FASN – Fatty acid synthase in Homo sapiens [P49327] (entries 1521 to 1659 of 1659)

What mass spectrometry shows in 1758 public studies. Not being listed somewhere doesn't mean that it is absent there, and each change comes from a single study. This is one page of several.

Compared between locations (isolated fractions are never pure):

Homo sapiens CD4+ T cells; nucleus vs cytosol, resting cells: 3.9× lower (n=3)
Homo sapiens CD4+ T cells; membrane/organelle fraction vs cytosol, resting cells: 3.6× lower (n=3)
cortical brain tissue of healthy adult humans; isolated cerebral vessels vs bulk cortical tissue: 7.4× lower (n=4)
Homo sapiens cultured cells; nucleus vs cytoplasm in mock-infected cells: 7.8× lower (n=4)
Homo sapiens; cultured fibroblasts vs cultured keratinocytes: 9× lower (n=5)
conditioned medium of human DiFi colorectal cancer cells; supermeres vs extracellular vesicle pellet, 2D culture: 3.6× lower (n=3)
conditioned medium of human DiFi colorectal cancer cells; exomeres vs extracellular vesicle pellet, 3D culture: 2.1× lower (n=3)
conditioned medium of human DiFi colorectal cancer cells; supermeres vs extracellular vesicle pellet, 3D culture: 64× lower (n=3)
conditioned medium of human DiFi colorectal cancer cells grown in a 3D hollow-fiber bioreactor; heavy EVs vs small EVs: quantified only in Small EVs (n=4)
conditioned medium of human DiFi colorectal cancer cells grown in a 3D hollow-fiber bioreactor; non-vesicular fraction vs small EVs: quantified only in Small EVs (n=4)
Homo sapiens; embryonic stem cells vs foreskin fibroblasts: 2× lower (n=3)
Homo sapiens; fibroblasts vs embryonic stem cells: 2.4× lower (n=3)
Homo sapiens; fibroblastic focus vs adjacent alveoli: 4× lower (n=6)
laser-capture microdissected formalin-fixed lung tissue from humans; fibroblastic foci vs IPF alveoli: 4× lower (n=12)
Homo sapiens; fibroblasts vs iPSCs: 2.6× lower (n=3)
Homo sapiens; foreskin fibroblasts vs H9 embryonic stem cells: 2.1× lower (n=3)
Homo sapiens; foreskin fibroblasts vs HS980 embryonic stem cells: 2.2× lower (n=3)
Homo sapiens foreskin fibroblasts; nuclear vs cytoplasmic fraction, mock-infected: 7.9× lower (n=3)
Homo sapiens; tumor cell regions vs cancer-associated fibroblast regions: 2× higher (n=3)
Homo sapiens plasma membrane; HBMEC/ciB vs hCMEC/D3 plasma membrane: 1.7× higher (n=3)
Homo sapiens; HCT116 vs HCT15 cells, both with BSA vehicle: 1.7× higher (n=6)
Homo sapiens HEK293F cells; nuclear fraction vs cytoplasmic fraction: 6.9× lower (n=4)
Homo sapiens; hepatic stellate cells vs hepatocytes: 2.2× lower (n=3)
Homo sapiens; HepG2 cells vs PH5CH hepatocytes: 1.8× higher (n=3)
Homo sapiens; HT-29 cells vs iPSCs: 1.7× lower (n=3)
Homo sapiens; HUVECs vs iPSCs: 2.3× lower (n=3)
Homo sapiens; hiPS cells vs HEK293 cells, both carrying inducible KRAB-dCas9: 2.5× higher (n=3)
Homo sapiens iPSC-derived cortical neurons; neurites vs somata, wild-type ZNF804A: 1.7× higher (n=5)
Homo sapiens; KURAMOCHI vs OVSAHO cells: 1.6× lower (n=6)
Homo sapiens; KURAMOCHI vs NIHOVCAR3 cells: 5.1× lower (n=6)
Homo sapiens; KURAMOCHI vs CAOV3 cells: 3.9× lower (n=6)
sorted cells of the IDH1-mutant astrocytoma-derived line LGG275 after growth factor withdrawal; CD44-negative GLAST-negative oligodendrocyte-like cells vs CD44-positive GLAST-positive astrocyte-like cells: 2× lower (n=3)
Homo sapiens; low-density vs normal-density neutrophils, both from G-CSF-treated donors: 2.4× higher (n=6)
Homo sapiens; MCF-7 vs HEK293 cells: 1.6× higher (n=3)
extracellular vesicles from human MDA-MB-231 breast cancer cells; MoVes vs small EVs: 4.5× lower (n=3)
Homo sapiens extracellular vesicles; MDA-MB-453 exosomes vs MCF7 exosomes: 2.1× higher (n=4)
serum-free conditioned medium of human MRC5 lung fibroblasts; extracellular vesicle fraction vs soluble factor fraction: 4.1× higher (n=5)
human neural stem cells; nucleus vs whole cell input: 3.4× lower (n=4)
human neural stem cells; nucleus vs cytosol: 4.3× lower (n=4)
Homo sapiens; hSYN1::dTomato+ neurons vs SOX2::EGFP+ progenitors at day 40: 1.4× lower (n=3)
Homo sapiens; ductal organoids vs exocrine tissue: 13× higher (n=2)
Homo sapiens; islets vs exocrine tissue, non-pregnant: 2.2× higher (n=6)
Homo sapiens; stroma vs tumor epithelium: 2.4× lower (n=15)
Homo sapiens; RKO cells vs iPSCs: 1.9× lower (n=3)
Homo sapiens cell surface; RS4;11 B-ALL cells vs EBV B lymphoblastoid cells: 2× higher (n=3)
Homo sapiens; SCC-25 cells vs HSC-6 cells: 5.6× lower (n=3)
human SW480 colorectal cancer cells; small membrane-bound remnants vs cell lysate: 2.3× higher (n=3)
human SW620 colorectal cancer cells; small membrane-bound remnants vs cell lysate: 1.7× higher (n=3)
Homo sapiens; whole adipose tissue vs stromal vascular fraction: 18× higher (n=7)

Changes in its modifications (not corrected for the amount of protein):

K1065 acetylation (P49327): human HAP1 cells; HDAC3 knockout with catalytically inactive HDAC3 vs wild type: 1.6× lower (n=3)
K1142 acetylation (P49327): human HAP1 cells; HDAC3 knockout with catalytically inactive HDAC3 vs wild type: 1.6× lower (n=3)
K2426 acetylation (P49327): human HAP1 cells; HDAC3 knockout with catalytically inactive HDAC3 vs wild type: 1.4× lower (n=3)
K2449 ubiquitylation (GlyGly on lysine) (P49327): left atrial appendage tissue of patients undergoing cardiac valve surgery; atrial fibrillation vs sinus rhythm: 1.7× higher (n=3)
K436 acetylation (P49327): human HAP1 cells; HDAC3 knockout with catalytically inactive HDAC3 vs wild type: 1.4× lower (n=3)
K673 acetylation (P49327): human HAP1 cells; MS-275 (3 µM, 6 h) vs untreated: 1.3× lower (n=3)
S1174 phosphorylation (P49327): human DLD-1 cells; 10% serum (10 min) vs untreated: 3.4× lower (n=4)
S1174 phosphorylation (P49327): human MCF7 breast cancer cells; tamoxifen-resistant (TAMR) vs parental, both serum-starved and unstimulated: 11× higher (n=3)
S1174 phosphorylation (P49327): human MIA PaCa-2 pancreatic cancer cells; MRTX1257 (24 h) vs DMSO: 2× higher (n=4)
S1174 phosphorylation (P49327): differentiated human SGBS adipocytes at day 12; 2 µM rosiglitazone vs solvent control: 2.1× lower (n=4)
S1174 phosphorylation (P49327): differentiated human SGBS adipocytes at day 12 vs human SGBS preadipocytes; differentiated adipocytes (solvent) vs preadipocytes: quantified only in solvent (n=4)
S1411 phosphorylation (P49327): human MCF7 breast cancer cells; long-term estrogen-deprived (LTED) vs parental, both serum-starved and unstimulated: 2.4× higher (n=3)
S1411 phosphorylation (P49327): human retinal pigment epithelial cells; USP7 inhibitor (4 h) vs untreated: 1.3× higher (n=2)
S1411 phosphorylation (P49327): differentiated human SGBS adipocytes at day 12; 2 µM rosiglitazone vs solvent control: 1100× higher (n=4)
S1411 phosphorylation (P49327): human pluripotent stem cells differentiating into cerebral organoids; 8 days vs 0 min of differentiation: 1.3× lower (n=4)
S1584 phosphorylation (P49327): differentiated human SGBS adipocytes at day 12; 2 µM rosiglitazone vs solvent control: 15× higher (n=4)
S207 phosphorylation (P49327): human ACHN kidney cancer cells with RICTOR shRNA vs human ACHN kidney cancer cells with scrambled shRNA; RICTOR shRNA vs scrambled shRNA, both not irradiated: 1.8× higher (n=4)
S207 phosphorylation (P49327): human cardiac myocytes (HCM) in culture; 10% serum (10 min) vs untreated: 2.1× lower (n=4)
S207 phosphorylation (P49327): human NCI-H358 lung cancer cells; MRTX1257 (72 h) vs DMSO: 1.8× lower (n=4)
S207 phosphorylation (P49327): human retinal pigment epithelial cells; okadaic acid vs untreated: 1.4× higher (n=3)
S207 phosphorylation (P49327): human RPE-1 retinal pigment epithelial cells; DYRK1A(WT)-SFB overexpression vs parental: 1.6× higher (n=4)
S207 phosphorylation (P49327): human RPE-1 retinal pigment epithelial cells; kinase-dead DYRK1A(K188R)-SFB vs wild-type DYRK1A-SFB overexpression: 1.7× lower (n=4)
S207 phosphorylation (P49327): differentiated human SGBS adipocytes at day 12; 2 µM rosiglitazone vs solvent control: quantified only in rosiglitazone (n=4)
S207 phosphorylation (P49327): differentiated human SGBS adipocytes at day 12 vs human SGBS preadipocytes; differentiated adipocytes (solvent) vs preadipocytes: quantified only in preadipocytes (n=4)
S207 phosphorylation (P49327): human pluripotent stem cells differentiating into cerebral organoids; 4 days vs 0 min of differentiation: 1.9× lower (n=4)
S207 phosphorylation (P49327): human pluripotent stem cells differentiating into cerebral organoids; 8 days vs 0 min of differentiation: 1.9× lower (n=4)
S2156 phosphorylation (P49327): differentiated human SGBS adipocytes at day 12; 2 µM rosiglitazone vs solvent control: quantified only in rosiglitazone (n=4)
S2198 phosphorylation (P49327): human cardiac myocytes (HCM) in culture; 10% serum (10 min) vs untreated: 1.8× lower (n=4)
S2198 phosphorylation (P49327): human HCT116 cells; Salmonella infection (30 min) vs uninfected: 1.5× lower (n=3)
S2198 phosphorylation (P49327): human HCT116 cells; Salmonella infection (2 h) vs uninfected: 2.2× lower (n=3)
S2198 phosphorylation (P49327): human PANC-1 pancreatic carcinoma cells; vvDD-IL2 vaccinia virus infection vs mock: 1.6× lower (n=4)
S2198 phosphorylation (P49327): human retinal pigment epithelial cells; USP7 inhibitor (4 h) vs untreated: 1.9× higher (n=2)
S2198 phosphorylation (P49327): human retinal pigment epithelial cells; okadaic acid vs untreated: 2.8× higher (n=3)
S2198 phosphorylation (P49327): differentiated human SGBS adipocytes at day 12; 2 µM rosiglitazone vs solvent control: 27× higher (n=4)
S2236 phosphorylation (P49327): differentiated human SGBS adipocytes at day 12; 2 µM rosiglitazone vs solvent control: 14× higher (n=4)
S2265 phosphorylation (P49327): differentiated human SGBS adipocytes at day 12; 2 µM rosiglitazone vs solvent control: quantified only in rosiglitazone (n=4)
S2499 phosphorylation (P49327): differentiated human SGBS adipocytes at day 12; 2 µM rosiglitazone vs solvent control: 17× higher (n=4)
S265 phosphorylation (P49327): human HCT116 cells; Salmonella infection (30 min) vs uninfected: 2.3× higher (n=3)
S265 phosphorylation (P49327): human HCT116 cells; Salmonella infection (2 h) vs uninfected: 2.2× higher (n=3)
S275 phosphorylation (P49327): differentiated human SGBS adipocytes at day 12; 2 µM rosiglitazone vs solvent control: quantified only in rosiglitazone (n=4)
S286 phosphorylation (P49327): differentiated human SGBS adipocytes at day 12; 2 µM rosiglitazone vs solvent control: quantified only in rosiglitazone (n=4)
S361 phosphorylation (P49327): human MCF7 breast cancer cells; long-term estrogen-deprived (LTED) vs parental, both serum-starved and unstimulated: 3.6× higher (n=3)
S445 phosphorylation (P49327): human SU-DHL-4 cells; additional 10% serum (10 min) vs untreated: 12× lower (n=4)
S63 phosphorylation (P49327): human RPE-1 retinal pigment epithelial cells; DYRK1A(WT)-SFB overexpression vs parental: 1.4× higher (n=4)
S63 phosphorylation (P49327): human RPE-1 retinal pigment epithelial cells; kinase-dead DYRK1A(K188R)-SFB vs wild-type DYRK1A-SFB overexpression: 1.7× lower (n=4)
S831 phosphorylation (P49327): human BL-2 Burkitt lymphoma cells; 30 min anti-IgM stimulation vs unstimulated, both with DMSO solvent: 4.9× higher (n=2)
S831 phosphorylation (P49327): human BT-474 cells; 10% serum (10 min) vs untreated: 6.3× higher (n=4)
S831 phosphorylation (P49327): human D425 medulloblastoma cells; bFGF (50 ng/ml, 5 min) vs PBS, both with DMSO pretreatment: 1.7× higher (n=3)
S831 phosphorylation (P49327): human D425 medulloblastoma cells; bFGF (50 ng/ml, 5 min) vs PBS, both with Prostetin pretreatment: 2.6× higher (n=3)
S831 phosphorylation (P49327): human DLD-1 cells; 10% serum (10 min) vs untreated: 12× higher (n=4)
S831 phosphorylation (P49327): human HaCaT cells; 10% serum (10 min) vs untreated: 17× higher (n=4)
S831 phosphorylation (P49327): human ML-1 cells; 10% serum (10 min) vs untreated: 3.7× higher (n=4)
S974 phosphorylation (P49327): human DLD-1 cells; 10% serum (10 min) vs untreated: 18× higher (n=4)
S974 phosphorylation (P49327): human NCI-H358 lung cancer cells; MRTX1257 (72 h) vs DMSO: 1.7× lower (n=4)
S974 phosphorylation (P49327): human ML-1 cells; 10% serum (10 min) vs untreated: 360× lower (n=4)
S974 phosphorylation (P49327): human OVCAR5 ovarian cancer cells; cisplatin for 24 h vs untreated, V5-CT45 cells: 3× lower (n=4)
S974 phosphorylation (P49327): human retinal pigment epithelial cells; USP7 inhibitor (4 h) vs untreated: 1.4× higher (n=2)
S974 phosphorylation (P49327): differentiated human SGBS adipocytes at day 12; 2 µM rosiglitazone vs solvent control: 14× higher (n=4)
S974 phosphorylation (P49327): differentiated human SGBS adipocytes at day 12 vs human SGBS preadipocytes; differentiated adipocytes (solvent) vs preadipocytes: quantified only in solvent (n=4)
T1407 phosphorylation (P49327): differentiated human SGBS adipocytes at day 12; 2 µM rosiglitazone vs solvent control: 1200× higher (n=4)
T1420 phosphorylation (P49327): human HaCaT cells; 10% serum (10 min) vs untreated: 28× lower (n=4)
T2204 phosphorylation (P49327): human BL-2 Burkitt lymphoma cells; 30 min anti-IgM stimulation vs unstimulated, both with DMSO solvent: 2.4× higher (n=2)
T2204 phosphorylation (P49327): human NCI-H358 lung cancer cells; MRTX1257 (24 h) vs DMSO: 2.3× lower (n=4)
T2204 phosphorylation (P49327): human NCI-H358 lung cancer cells; MRTX1257 (72 h) vs DMSO: 2.6× lower (n=4)
T2204 phosphorylation (P49327): human Jurkat T cells; activation for 15 min vs unstimulated: 3.8× higher (n=3)
T2204 phosphorylation (P49327): human Jurkat T cells; activation for 6 h vs unstimulated: 4.9× higher (n=3)
T2204 phosphorylation (P49327): human Jurkat T cells; activation for 18 h vs unstimulated: 6.2× higher (n=3)
T2204 phosphorylation (P49327): human MDA-MB-231 breast cancer cells; 500 nM HSND80 (4 h) vs DMSO: 2.4× lower (n=4)
T2204 phosphorylation (P49327): human retinal pigment epithelial cells; USP7 inhibitor (2 h) vs untreated: 1.6× higher (n=3)
T2204 phosphorylation (P49327): human retinal pigment epithelial cells; USP7 inhibitor (4 h) vs untreated: 1.7× higher (n=2)
T2204 phosphorylation (P49327): human retinal pigment epithelial cells; okadaic acid vs untreated: 1.8× higher (n=3)
T2204 phosphorylation (P49327): differentiated human SGBS adipocytes at day 12; 2 µM rosiglitazone vs solvent control: 18× higher (n=4)
T2204 phosphorylation (P49327): differentiated human SGBS adipocytes at day 12 vs human SGBS preadipocytes; differentiated adipocytes (solvent) vs preadipocytes: 3.5× higher (n=4)
T2204 phosphorylation (P49327): human skin-derived mast cells cultured from skin; SCF (30 min) vs untreated: 3.2× higher (n=3)
T2204 phosphorylation (P49327): human skin-derived mast cells cultured from foreskin tissue; SCF (30 min) vs untreated: 3.2× higher (n=3)
T2204 phosphorylation (P49327): human SW-480 colorectal adenocarcinoma cells; LB-100 (4 µM, 12 h) vs untreated: 1.8× higher (n=4)
T2204 phosphorylation (P49327): human SW837 colorectal cancer cells; MRTX1257 (24 h) vs DMSO: 1.6× lower (n=4)
T2204 phosphorylation (P49327): human T24 bladder cancer cells; hypoxia and glucose deprivation vs normoxia and glucose-replete: 3.1× lower (n=3)
T2204 phosphorylation (P49327): human WM239a melanoma cells stably expressing BRAF V600E; trametinib (1 µM, 2 h) vs DMSO: 2.2× lower (n=4)
T827 phosphorylation (P49327): human BT-474 cells; 10% serum (10 min) vs untreated: 5.9× higher (n=4)
T827 phosphorylation (P49327): human DLD-1 cells; 10% serum (10 min) vs untreated: 9.8× higher (n=4)
T827 and/or S831 phosphorylation (P49327): human pancreatic ductal adenocarcinoma cells; copanlisib plus subasumstat (24 h) vs vehicle control (24 h): 2.4× higher (n=3)
T827 and/or S831 phosphorylation (P49327): human retinal pigment epithelial cells; USP7 inhibitor (2 h) vs untreated: 3.8× higher (n=3)
T827 and/or S831 phosphorylation (P49327): human retinal pigment epithelial cells; USP7 inhibitor (4 h) vs untreated: 8.1× higher (n=2)
T827 and/or S831 phosphorylation (P49327): human retinal pigment epithelial cells; okadaic acid vs untreated: 1.4× higher (n=3)
T976 phosphorylation (P49327): human NCI-H358 lung cancer cells; MRTX1257 (72 h) vs DMSO: 2× lower (n=4)
T976 phosphorylation (P49327): human retinal pigment epithelial cells; USP7 inhibitor (4 h) vs untreated: 1.3× higher (n=2)
T976 phosphorylation (P49327): human SW837 colorectal cancer cells; MRTX1257 (72 h) vs DMSO: 1.4× lower (n=4)
Y1047 tyrosine phosphorylation (P49327): human HBL1 B-cell lymphoma cells; CSK inhibitor (120 min) vs DMSO: 1.7× higher (n=3)
Y1047 tyrosine phosphorylation (P49327): human TMD8 B-cell lymphoma cells; CSK inhibitor (120 min) vs DMSO: 2.3× higher (n=3)